## Os03g0131900, Probable signal recognition particle 43 kDa protein, chloroplastic, Oryza sativa

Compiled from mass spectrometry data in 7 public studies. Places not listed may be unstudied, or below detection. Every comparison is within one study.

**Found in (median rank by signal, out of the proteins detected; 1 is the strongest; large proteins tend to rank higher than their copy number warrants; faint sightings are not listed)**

* shoot: #870 of 4300 (1 study)
* shoot (Oryza sativa with Rhizoctonia solani): #870 of 4300 (1 study)
* leaf: #1300 of 4500 (6 studies, 510 to 5000)